**Lipoxygenase (LOC100802887), Glycine max**

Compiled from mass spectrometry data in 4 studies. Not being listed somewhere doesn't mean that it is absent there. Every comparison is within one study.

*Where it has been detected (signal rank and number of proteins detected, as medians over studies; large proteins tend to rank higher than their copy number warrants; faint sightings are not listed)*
- leaf — rank 1000 of 7200 (1 study)
- root — rank 1800 of 5500 (1 study)
- alternative protein food — rank 1800 of 4300 (1 study)
- seed — rank 2200 of 3500 (1 study)